**Neurospora crassa NCU02013 (MICOS complex subunit mic19)**

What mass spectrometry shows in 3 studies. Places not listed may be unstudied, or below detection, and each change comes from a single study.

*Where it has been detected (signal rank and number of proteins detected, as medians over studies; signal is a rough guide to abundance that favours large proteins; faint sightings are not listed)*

• cultured cells	rank 990 of 3200 (2 studies, 930 to 1100)
• conidia	rank 1300 of 3600 (1 study)
• mycelium	rank 1500 of 3600 (1 study)